== Left ventricle proteome of male Wistar rats 12 h after LPS-induced septic shock versus saline ==

Male Wistar rats received a high intraperitoneal dose of E. coli lipopolysaccharide (LPS), the outer-membrane component of Gram-negative bacteria that triggers inflammation through Toll-like receptor 4, to produce septic shock with a large fall in arterial pressure. Controls received saline. Left ventricles were collected 12 hours later and analysed whole, to study the cardiac dysfunction that accompanies sepsis.

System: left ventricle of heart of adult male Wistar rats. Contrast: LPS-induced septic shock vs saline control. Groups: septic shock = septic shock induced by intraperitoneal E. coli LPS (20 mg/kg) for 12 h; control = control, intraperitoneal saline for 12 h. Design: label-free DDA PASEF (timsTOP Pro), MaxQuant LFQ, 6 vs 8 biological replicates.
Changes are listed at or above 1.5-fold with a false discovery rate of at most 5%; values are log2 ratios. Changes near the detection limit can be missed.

Of 2892 proteins tested, 22 were higher and 2 lower in “septic shock” than in “control”.

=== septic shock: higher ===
Gene name	Protein name	Log2 fold change	Replicates agreeing
Ifit3	Interferon-induced protein with tetratricopeptide repeats 3	+2.4	6/6
Gbp7	Guanylate binding protein 7	+2.2	6/6
Gbp5	Guanylate binding protein 5	+2.1	6/6
Ifit2	Interferon-induced protein with tetratricopeptide repeats 2	+1.6	6/6
S100a8	Protein S100-A8	+1.4	6/6
S100a9	Protein S100-A9	+1.3	5/5
Xirp1	Xin actin-binding repeat containing 1	+1.1	6/6
RGD1309362	Interferon-gamma-inducible GTPase Ifgga1 protein	+1.1	6/6
Ankrd1	Ankyrin repeat domain-containing protein 1	+1.1	6/6
Apoa4	Apolipoprotein A-IV	+0.9	6/6
Ptgis	Prostacyclin synthase	+0.9	6/6
Gbp2	Guanylate-binding protein 2	+0.9	6/6
Hdgf	Hepatoma-derived growth factor	+0.8	4/4
Ddx21	Nucleolar RNA helicase 2	+0.7	6/6
Rrad	GTP-binding protein	+0.6	6/6
Uap1	UDP-N-acetylglucosamine pyrophosphorylase 1	+0.6	6/6

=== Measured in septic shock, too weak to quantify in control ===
Symbol	Protein	Replicates detected
Mpo	Myeloperoxidase	6/6
Ptx3	Pentraxin 3	5/6
Timp1	Metalloproteinase inhibitor 1	6/6
Lyz1	Lysozyme C-1	5/6
Tmem120a	Transmembrane protein 120A	5/6
Hsd11b1	11-beta-hydroxysteroid dehydrogenase 1	5/6

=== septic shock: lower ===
Gene	Name	Log2 fold change	Replicates agreeing
H1f2	H1.2 linker histone, cluster member	-1.2	4/4
Txnip	Thioredoxin-interacting protein	-0.8	6/6

Interferon-induced proteins (IFIT2, IFIT3 and several guanylate-binding proteins) rise strongly, consistent with systemic innate immune activation. Neutrophil proteins such as S100-A8, S100-A9, myeloperoxidase and lysozyme are detected mainly or only after LPS and likely reflect infiltrating or circulating leukocytes in the unperfused tissue rather than cardiomyocytes. Cardiac stress markers ANKRD1 and XIRP1, and acute-phase-type proteins pentraxin 3 and TIMP1, also increase.